== Saccharomyces cerevisiae Vacuolar protein sorting-associated protein 5 (VPS5) ==

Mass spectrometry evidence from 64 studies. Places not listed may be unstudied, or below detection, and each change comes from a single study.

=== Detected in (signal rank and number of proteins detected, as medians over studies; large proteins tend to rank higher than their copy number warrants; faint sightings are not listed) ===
• colonies; #1100 of 2500 (1 study)
• cultured cells; #1600 of 3400 (58 studies, middle half 1300 to 2000)

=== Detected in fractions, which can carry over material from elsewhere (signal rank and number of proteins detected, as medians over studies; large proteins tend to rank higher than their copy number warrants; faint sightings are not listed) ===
• cultured cells, crude membranes; #480 of 3500 (1 study)
• cultured cells, chromatin; #1100 of 4600 (1 study)

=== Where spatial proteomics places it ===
• endosome; yeast cells

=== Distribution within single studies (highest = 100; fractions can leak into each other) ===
• fractions of cultured cells: crude membranes 100, whole 57, carbonate-washed membranes 34, ER membranes, Rtn1 immunoisolation 19
• fractions of cultured cells: 24,000 g pellet 100, 78,000 g pellet 87, 12,000 g pellet 78, 6,000 g pellet 52, down to cytosol 24

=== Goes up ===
• tunicamycin (4 h) vs untreated [wild-type Saccharomyces cerevisiae cells grown in SCD medium]: 2.5× (n=4)
• tunicamycin (4 h) vs untreated, in rpn4 deletion cells [wild-type Saccharomyces cerevisiae cells grown in SCD medium]: 1.5× (n=4)
• 37 °C for 60 min vs 25 °C, Hsf1-depleted Msn2/4-deleted cells [Saccharomyces cerevisiae cells]: 2× (n=3)
• Hsf1 depletion with Msn2/Msn4 deletion vs wild type, at 37 °C for 60 min [Saccharomyces cerevisiae cells]: 2× (n=3)
• 8 mM DTT (2 h) vs untreated [whole-cell homogenate of Saccharomyces cerevisiae (strain SSY122) cells grown in SCD medium]: 1.6× (n=3)
• 2 ug/ml tunicamycin (3 h) vs untreated [whole-cell homogenate of Saccharomyces cerevisiae (strain SSY122) cells grown in SCD medium]: 1.8× (n=3)
• 37 °C vs 23 °C in wild type [mitochondria isolated from Saccharomyces cerevisiae YPH499 cells]: 1.6× (n=4)

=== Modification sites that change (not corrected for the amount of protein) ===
• S142 phosphorylation (Q92331): starvation vs exponential growth [Saccharomyces cerevisiae BY4741 cells]: 2.6× lower (n=2)
• S27 phosphorylation (Q92331): nitrogen starvation vs exponential growth, wild type [Saccharomyces cerevisiae wild-type cells grown in synthetic dextrose complete medium]: 2.6× higher (n=6)
• S29 phosphorylation (Q92331): nitrogen starvation vs exponential growth, wild type [Saccharomyces cerevisiae wild-type cells grown in synthetic dextrose complete medium]: 3.5× higher (n=6)
• S32 phosphorylation (Q92331): rapamycin for 1 h vs untreated, in npr1 deletion cells [Saccharomyces cerevisiae cells grown in synthetic dextrose complete medium]: 2× higher (n=3)
• S93 phosphorylation (Q92331): rapamycin for 1 h vs untreated, in npr1 deletion cells [Saccharomyces cerevisiae cells grown in synthetic dextrose complete medium]: 3.5× higher (n=3)
• T182 phosphorylation (Q92331): nitrogen starvation vs exponential growth, wild type [Saccharomyces cerevisiae wild-type cells grown in synthetic dextrose complete medium]: 5.6× higher (n=6)